**PA1096 (Flagellar protein FliT) in Pseudomonas aeruginosa [Q9I4N5]**

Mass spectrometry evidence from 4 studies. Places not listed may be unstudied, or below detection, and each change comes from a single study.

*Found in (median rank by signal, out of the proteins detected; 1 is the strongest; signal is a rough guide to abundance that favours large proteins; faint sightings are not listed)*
- cultured cells | no. 1800 of 3100 (2 studies, 1300 to 2300)

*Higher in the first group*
- oxaborole-resistant mutant 5 vs wild type — Pseudomonas aeruginosa cultured in LB medium to early stationary phase — 1.6× (n=4)
- oxaborole-resistant mutant 7 vs wild type — Pseudomonas aeruginosa cultured in LB medium to early stationary phase — 1.7× (n=4)
- oxaborole-resistant mutant 10 vs wild type — Pseudomonas aeruginosa cultured in LB medium to early stationary phase — 1.9× (n=4)
- oxaborole-resistant mutant 11 vs wild type — Pseudomonas aeruginosa cultured in LB medium to early stationary phase — 2× (n=4)

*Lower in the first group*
- hydrogen peroxide (2 h) vs untreated 2 h control — Pseudomonas aeruginosa clinical isolate LESB58 grown in cation-adjusted Mueller-Hinton broth — 2× (n=4)
- 60 min vs 0 min after spectinomycin, in wild type — Pseudomonas aeruginosa PAO1 cells grown in LB — 4× (n=3)